## Mus musculus Gne (Bifunctional UDP-N-acetylglucosamine 2-epimerase/N-acetylmannosamine kinase)

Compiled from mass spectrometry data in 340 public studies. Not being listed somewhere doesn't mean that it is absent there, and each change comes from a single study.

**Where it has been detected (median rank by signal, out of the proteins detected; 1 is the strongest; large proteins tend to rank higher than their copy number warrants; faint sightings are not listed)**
* distal colon; rank 140 of 6000 (1 study)
* proximal colon; rank 160 of 5900 (1 study)
* sublingual gland; rank 130 of 3900 (1 study)
* submandibular gland; rank 180 of 3900 (1 study)
* colon (Mus musculus with Citrobacter rodentium); rank 200 of 4700 (1 study)
* colon epithelial cells; rank 300 of 5800 (4 studies, 130 to 480)
* large intestine; rank 390 of 7300 (1 study)
* colon epithelium (Mus musculus with Citrobacter rodentium); rank 390 of 6300 (1 study)
* colon; rank 300 of 3300 (12 studies, middle half 220 to 500)
* colonic mucus; rank 280 of 1500 (1 study)
* Paneth cells; rank 540 of 4600 (1 study)
* Paneth cells (Mus musculus with Salmonella enterica); rank 550 of 4600 (1 study)
* colon secretory progenitor cells; rank 290 of 1100 (1 study)
* intestinal epithelial cells; rank 780 of 7300 (1 study)
* colon enterocytes; rank 360 of 1500 (1 study)
* cecum; rank 790 of 4200 (1 study)
* colon absorptive progenitor cells; rank 510 of 1600 (1 study)
* ileum; rank 1000 of 6100 (1 study)
* liver; rank 980 of 4800 (91 studies, middle half 760 to 1200)
* hepatocytes; rank 970 of 3900 (5 studies, 780 to 3100)
* bone marrow; rank 1400 of 7600 (2 studies, 690 to 2100)
* spinal cord macrophages; rank 1500 of 8400 (1 study)
* colon crypt stem cells; rank 680 of 1600 (1 study)
* B16 cells; rank 1300 of 5600 (1 study)
* tear fluid; rank 690 of 1300 (2 studies, 680 to 700)
* primary hepatocytes; rank 1400 of 4900 (2 studies, 1100 to 1600)
* nucleus pulposus; rank 1300 of 4300 (1 study)
* cortical astrocytes; rank 1700 of 6500 (1 study)
* intestinal crypts; rank 1300 of 3800 (2 studies, 1200 to 1400)
* activated splenocytes; rank 1500 of 5000 (1 study)
* pancreas; rank 1900 of 7400 (2 studies, 1800 to 2000)
* cortical thymic epithelial cells; rank 1200 of 2900 (1 study)
* blood progenitor cells; rank 2000 of 8300 (1 study)
* B16-F10 cells; rank 1900 of 7400 (1 study)
* N9 microglia; rank 1800 of 6300 (1 study)
* Hepa 1-6 cells; rank 2000 of 7800 (1 study)
* trachea; rank 870 of 1300 (1 study)
* Th2 cells; rank 2100 of 7200 (2 studies, 1800 to 2300)
* mammary xenograft tumor (Homo sapiens with Mus musculus); rank 2200 of 8100 (1 study)
* pericytes; rank 1800 of 5000 (1 study)
* Hoxb8 progenitor cells; rank 1800 of 4800 (1 study)
* cytotoxic T cells; rank 2100 of 6600 (5 studies, 1600 to 2400)
* podocytes; rank 2200 of 7400 (1 study)
* glomeruli; rank 2600 of 9700 (1 study)
* Ba/F3 cells; rank 1900 of 5300 (2 studies, 1800 to 2100)
* spleen B cells; rank 2100 of 5900 (2 studies, 2000 to 2100)
* thoracic aorta; rank 2400 of 7900 (1 study)
* B cells; rank 2300 of 6800 (2 studies, 1700 to 2800)
* activated B cells; rank 2400 of 7800 (2 studies, 1900 to 3000)
* intestinal organoids; rank 2100 of 5300 (2 studies, 1400 to 2700)
* LLC cells; rank 2100 of 5500 (1 study)
* small intestine; rank 2200 of 6000 (2 studies, 1800 to 2700)
* lens fiber cells; rank 1400 of 2300 (1 study)
* glomerular endothelial cells; rank 1900 of 4000 (1 study)
* prostate; rank 1600 of 3100 (2 studies, 1400 to 1900)
* stomach; rank 2600 of 7700 (3 studies, 2600 to 4500)
* visceral adipose tissue; rank 2800 of 8700 (1 study)
* jejunum; rank 2600 of 7600 (2 studies, 2200 to 3000)
* subcutaneous adipose tissue; rank 2800 of 8700 (1 study)
* intestine; rank 2700 of 7600 (3 studies, 2100 to 4100)
* AML cells; rank 2300 of 5600 (1 study)
* testis; rank 2900 of 8900 (2 studies, 1100 to 4800)
* lymph node T cells; rank 2600 of 7000 (1 study)
* lung fibroblasts; rank 2600 of 7100 (1 study)
* small intestine epithelium; rank 2200 of 4900 (1 study)
* kidney glomerulus; rank 3000 of 8800 (1 study)
* dorsal root ganglion; rank 3000 of 8800 (2 studies, 1800 to 4200)
* gastric epithelial cells; rank 2100 of 4400 (1 study)
* posterior presomitic mesoderm; rank 2800 of 7400 (1 study)
* NIH-3T3 cells; rank 2500 of 5800 (4 studies, 2100 to 4500)
* gonadal adipose tissue; rank 2600 of 6400 (1 study)
* lineage-negative bone marrow cells; rank 2100 of 4000 (1 study)
* natural killer cells; rank 2200 of 4600 (1 study)
* anterior presomitic mesoderm; rank 2900 of 7500 (1 study)
* CD8+ T cells; rank 2700 of 6800 (10 studies, middle half 2600 to 3100)
* hematopoietic progenitor cells; rank 2700 of 6600 (1 study)
* neuroblastoma tumor; rank 3000 of 8200 (2 studies, 2700 to 3400)
* spleen; rank 2700 of 6600 (11 studies, middle half 2500 to 3600)
* NSC-34 cells; rank 2700 of 6300 (1 study)
* somites; rank 2900 of 7500 (1 study)
* naive CD4+ T cells; rank 2200 of 4200 (2 studies, 2100 to 2300)
* mammary tumor cells; rank 1800 of 2800 (2 studies, 1700 to 1900)
* embryonic stem cells; rank 2900 of 7200 (5 studies, 2600 to 4800)
* C2C12 cells; rank 2700 of 6100 (2 studies, 1700 to 3700)
* ovary; rank 2900 of 6900 (2 studies, 1700 to 4100)
* activated CD4+ T cells; rank 2400 of 4600 (2 studies, 2300 to 2500)
* cardiac outflow tract; rank 2800 of 6200 (1 study)
* embryo head; rank 3100 of 7400 (1 study)
* Pfa1 cells; rank 2300 of 4100 (1 study)
* pancreatic cancer organoids; rank 2600 of 5100 (1 study)
* MIN6 cells; rank 3300 of 8300 (1 study)
* CD4+ T cells; rank 3100 of 7100 (7 studies, 2300 to 4200)
* BMA3.1A7 cells; rank 2800 of 5500 (1 study)
* pre-B cells; rank 2100 of 3100 (1 study)
* sciatic nerve; rank 3200 of 7000 (3 studies, 3000 to 3400)
* preCFU-E bone marrow progenitors; rank 2600 of 4400 (1 study)
* immortalized bone marrow-derived macrophages; rank 2800 of 5100 (3 studies, 1700 to 4000)
* sperm; rank 2500 of 4200 (1 study)
* bone marrow inflammatory monocytes; rank 3200 of 6700 (1 study)
* embryonic fibroblasts; rank 3200 of 6800 (14 studies, middle half 2700 to 3600)
* bEnd.3 cells; rank 2900 of 5300 (2 studies, 2700 to 3100)
* bone marrow pro/pre-B cells; rank 2600 of 4200 (1 study)
* bone marrow neutrophils; rank 2600 of 4100 (2 studies, 2500 to 2600)
* T-cell blasts; rank 2600 of 4100 (1 study)
* pancreatic islets; rank 3400 of 7200 (4 studies, 2400 to 4000)
* hippocampal neurons; rank 3500 of 7300 (2 studies, 2600 to 4300)
* naive CD8+ T cells; rank 2800 of 4700 (2 studies, 2300 to 3300)
* epididymal white adipose tissue; rank 3400 of 6700 (2 studies, 3100 to 3700)
* mini-oocytes; rank 3200 of 6000 (1 study)
* subcutaneous white adipose tissue; rank 3200 of 6100 (3 studies, 3000 to 4200)
* T cells; rank 3400 of 6800 (2 studies, 2700 to 4200)
* IMG microglial cells; rank 3700 of 7700 (2 studies, 3600 to 3800)
* lung; rank 3500 of 7000 (9 studies, middle half 2800 to 4000)
* thymus; rank 3800 of 7900 (2 studies, 3300 to 4200)
* ML-1 cells; rank 3500 of 7000 (1 study)
* marginal zone B cells; rank 3000 of 4900 (1 study)
* splenic marginal zone B cells; rank 3000 of 4900 (1 study)
* primary myoblasts; rank 3300 of 6000 (1 study)
* cortical neurons; rank 3400 of 6200 (4 studies, 2400 to 3900)
* fibroblasts; rank 3800 of 7900 (1 study)
* retina; rank 3500 of 6700 (4 studies, 2100 to 4900)
* midbrain; rank 3100 of 5100 (1 study)
* lung tumor; rank 3100 of 5000 (2 studies, 2900 to 3300)
* calvarial osteoblasts; rank 3000 of 4800 (1 study)
* neural stem cells; rank 3600 of 6500 (2 studies, 2800 to 4500)
* kidney; rank 3500 of 5900 (11 studies, middle half 3100 to 4000)
* gastruloids; rank 3400 of 5500 (1 study)
* skin fibroblasts; rank 3300 of 5400 (1 study)
* forebrain excitatory neurons; rank 3100 of 4700 (1 study)
* gonadal white adipocytes; rank 4000 of 7600 (1 study)
* adipose tissue; rank 3700 of 6500 (1 study)
* BV-2 cells; rank 3900 of 7100 (2 studies)
* neural retina; rank 3700 of 6200 (2 studies, 3500 to 3900)
* bone marrow-derived macrophages; rank 3900 of 7100 (4 studies, 2700 to 4300)
* hippocampus; rank 4100 of 7700 (3 studies, 2500 to 4900)
* MutuDC cells; rank 3800 of 6400 (1 study)
* heart; rank 3900 of 6800 (2 studies, 3500 to 4400)
* tenocytes; rank 3800 of 6200 (1 study)
* striatum; rank 4100 of 7000 (2 studies, 3400 to 4800)
* blood myeloid cells; rank 3800 of 6000 (1 study)
* cerebral cortex; rank 4400 of 7700 (2 studies, 4100 to 4600)
* brown adipose tissue; rank 4500 of 7900 (1 study)
* Th17 cells; rank 4000 of 6000 (1 study)
* cancer-associated fibroblasts; rank 3800 of 5500 (1 study)
* lung adenocarcinoma cells; rank 3800 of 5500 (1 study)
* RAW264.7 cells; rank 4100 of 6200 (1 study)
* preosteoclasts; rank 3900 of 5600 (1 study)
* hypothalamus; rank 4400 of 7100 (3 studies, 2800 to 4600)
* cerebellum; rank 4200 of 6600 (3 studies, 3500 to 4500)
* liver sinusoidal endothelial cells; rank 4200 of 6500 (1 study)
* kidney tubules; rank 4300 of 6600 (1 study)
* muscle stem cells; rank 4500 of 6900 (1 study)
* forearm bone; rank 4300 of 6400 (1 study)
* MH22a cells; rank 4400 of 6300 (1 study)
* hepatoma cells; rank 5100 of 8600 (1 study)
* cultured microglia; rank 4600 of 7000 (1 study)
* brain; rank 5000 of 7700 (8 studies, middle half 4500 to 5200)
* pluripotent stem cells; rank 4700 of 7000 (1 study)
* brain endothelial cells; rank 4900 of 7200 (1 study)
* thalamus; rank 5600 of 8800 (1 study)
* primary neurons; rank 6100 of 9200 (1 study)

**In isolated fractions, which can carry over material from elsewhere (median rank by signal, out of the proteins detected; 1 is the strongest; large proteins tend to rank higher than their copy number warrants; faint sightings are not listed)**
* liver, cytoplasm; rank 790 of 6600 (1 study)
* liver, nuclear extract; rank 850 of 6500 (1 study)
* primary myoblasts, cytoplasm; rank 940 of 3800 (1 study)
* small intestinal epithelial cells, cytosol; rank 1400 of 4900 (1 study)
* bone marrow, cytoplasm; rank 1800 of 7300 (1 study)

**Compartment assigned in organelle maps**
* cytoplasm; liver

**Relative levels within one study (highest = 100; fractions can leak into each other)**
* glomerular endothelial cells 100, mesangial cells 47
* liver 100, kidney 27, brain 22
* BV-2 cells 100, cultured microglia 47, microglia 24
* liver 100, kidney 35, brain 33
* large intestine 100, liver 35, bone marrow 14, stomach 11, down to kidney 6
* fractions of neural stem cells: cytosol 100, whole 50, nucleus 11
* fractions of 4T1 cells: small extracellular vesicles 100, large extracellular vesicles 73, blebbisomes 72, 2800 g pellet 28, down to motile vesicles 16

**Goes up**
* day 3 vs day 0 of reprogramming, wild-type, in mouse embryonic fibroblasts and early iPSC colonies during reprogramming with Yamanaka factors: 1.6x (n=3)
* day 3 vs day 0 of reprogramming, CYLD-deficient, in mouse embryonic fibroblasts and early iPSC colonies during reprogramming with Yamanaka factors: 2.4x (n=3)
* 48 h of epiblast-like cell induction vs untreated, in mouse embryonic stem cells (E14TG2a) differentiated towards epiblast-like cells: 2x (n=4)
* 72 h of epiblast-like cell induction vs untreated, in mouse embryonic stem cells (E14TG2a) differentiated towards epiblast-like cells: 2.4x (n=4)
* 120 h vs 0 h, in mouse embryonic stem cell-derived gastruloids: 1.8x (n=3)
* differentiated enterocyte-like state (Wnt inhibition with IWP-2) vs crypt-like state (Wnt stimulation with CHIR99021), in mini-gut organoids grown from mouse Lgr5+ intestinal stem cells in Matrigel: 1.6x (n=3)
* differentiated (Wnt inhibition, IWP-2) vs crypt-like (Wnt stimulation, CHIR99021), in mini-gut organoids grown in Matrigel from mouse Lgr5+ intestinal stem cells: 1.6x (n=3)
* SEKI melanoma xenograft cachexia vs tumour-free controls, females, in liver of BALB/c nude mice: 1.4x (n=2)
* SEKI melanoma xenograft cachexia vs tumour-free controls, males, in liver of BALB/c nude mice: 1.3x (n=2)
* NRF1 knockout vs control, in liver of adult C57BL/6 mice: 2.6x (n=12)
* 4 weeks vs 1 week of age, in liver of C57BL/6J mice: 2.1x (n=10)
* C26 tumour-bearing cachexia vs PBS control, both vehicle-treated, in liver of adult male CD2F1 mice: 1.7x (n=4)
* IgE, IL-4 and IL-33 vs untreated, in cultured primary mouse mast cells: 1.6x (n=4)
* Ndufs4 knockout vs non-targeting control, in allograft tumors of mouse melanoma cells grown in C57BL/6 mice: 1.4x (n=4)
* postnatal day 5 vs day 2, in oocytes isolated from mouse ovaries: 4.4x (n=6)

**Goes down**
* activated vs naive, in primary B cells from mouse lymph nodes: 1.5x (n=3)
* quizartinib (24 h) vs untreated, in mouse Ba/F3 cells expressing FLT3-ITD with the insertion in the tyrosine kinase domain: 1.6x (n=4)
* leukemia with homozygous mutant IL7R vs control pro/pre-B cells, in sorted CD45-intermediate B220-intermediate IgM-negative pro- and pre-B cell precursors from bone marrow of mice: 1.6x (n=3)
* 4 weeks vs 1 week of age, in brain of C57BL/6J mice: 1.5x (n=9)
* germ-free vs conventional microbiota, in cecum of adult female C57BL/6J mice: 2x (n=7)
* DSS colitis day 10 vs healthy, in decellularized extracellular matrix of colon from mice: 2.2x (n=5)
* wild-type C. rodentium-attached cells (6 dpi) vs uninfected, in EpCAM+ colonic epithelial cells sorted from distal colon of C57BL/6 mice: 1.4x (n=3)
* CRM12 C. rodentium-attached cells (6 dpi) vs uninfected, in EpCAM+ colonic epithelial cells sorted from distal colon of C57BL/6 mice: 1.4x (n=3)
* Clpp knockout vs control, both with non-targeting siRNA, in immortalized mouse embryonic fibroblasts: quantified only in control (n=3)
* 48 h vs 0 h, in mouse embryonic stem cell-derived gastruloids: 2.7x (n=3)
* 96 h vs 0 h, in mouse embryonic stem cell-derived gastruloids: 1.6x (n=3)
* day 4 neutrophils vs day 0 progenitors, control cells, in neutrophils differentiated from mouse Hoxb8 cells for 4 days vs mouse Hoxb8 cell-derived progenitors, before differentiation: 2.7x (n=3)
* Foxn1 overexpression vs GFP control, both in normoxia, in cultured mouse keratinocytes co-cultured with dermal fibroblasts: 2.7x
* Foxn1 overexpression vs GFP control, both in hypoxia, in cultured mouse keratinocytes co-cultured with dermal fibroblasts: 2.8x
* CCl4 vs olive oil control, in liver of male C57BL/6 mice: 1.3x (n=3)
* high-fat diet vs regular chow diet, 6 months, in liver of Ldlr-deficient mice: 1.5x (n=6)
* liver-specific Lonp1 knockout vs wild type, in liver of mice: 1.9x (n=3)
* fast food-mimicking diet vs low-fat diet, both at 22 °C for 24 weeks, in liver of adult male mice: 1.6x (n=6)
* high-fat diet vs normal chow diet, in liver of mice: 1.6x (n=8)
* 450 mOsm/l medium vs 350 mOsm/l control, both at 37 °C, in quiescent primary lung fibroblasts from mice, grown to confluence in culture: 1.3x (n=2)
* 14-week-old vs 4-week-old females, in sciatic nerve of C57BL/6J mice: 2x (n=3)

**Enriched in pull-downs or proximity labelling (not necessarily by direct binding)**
* microcystin-LR beads vs empty beads, double knockout cells, in microcystin-LR bead pull-downs from mouse embryonic fibroblasts: 2.9x (n=3)
* GR ChIP vs IgG ChIP, low-fat diet, in anti-GR chromatin pull-downs from liver of mice on a low-fat diet vs anti-IgG chromatin pull-downs from liver of mice on a low-fat diet: quantified only in LF GR (n=3)
* GR ChIP vs IgG ChIP, high-fat diet, in anti-GR chromatin pull-downs from liver of mice on a high-fat diet vs anti-IgG chromatin pull-downs from liver of mice on a high-fat diet: 4.3x (n=3)

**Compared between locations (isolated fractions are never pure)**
* MoVes vs small EVs, in extracellular vesicles from mouse 4T1 breast cancer cells: 5.3x lower (n=3)
* MoVes vs large EVs, in extracellular vesicles from mouse 4T1 breast cancer cells: 5.1x lower (n=3)
* secretory progenitors and deep crypt secretory cells vs stem cells, in Mus musculus: 3.8x higher (n=3)
* kidney vs liver, ZT4, in Mus musculus nuclear extract: 15x lower (n=3)
* kidney vs liver, ZT7, in Mus musculus nuclear extract: 15x lower (n=3)
* kidney vs liver, ZT10, in Mus musculus nuclear extract: 8.4x lower (n=3)
* liver vs brain, in Mus musculus: 4.5x higher (n=2)
* liver vs brain, in Mus musculus: 3x higher (n=2)
* lung vs liver, ZT7, in Mus musculus nuclear extract: 19x lower (n=3)
* lung vs liver, ZT10, in Mus musculus nuclear extract: 14x lower (n=3)
* mesangial cells vs endothelial cells, in Mus musculus: 2.1x lower (n=5)
* nucleus vs whole cell input, in mouse neural stem cells: 4.7x lower (n=4)
* nucleus vs cytosol, in mouse neural stem cells: 9.7x lower (n=4)
* pDC vs cDC1, in Mus musculus: 3.8x higher (n=4)
* pDC vs cDC2, in Mus musculus: 2.8x higher (n=4)
* podocytes vs endothelial cells, in Mus musculus: 4.7x lower (n=5)
* preCFU-E vs preMegE, both wild type, in Mus musculus: 1.7x higher (n=3)
* TIS vs parental cell lysate, in Mus musculus T-cell blasts: 6.3x higher (n=3)
* exosomes vs parental cell lysate, in Mus musculus T-cell blasts: 2.7x higher (n=3)
* exosomes vs parental cell lysate, in Mus musculus T-cell blasts: 1.9x higher (n=3)
* thymus vs spleen, in Mus musculus: 1.6x lower (n=3)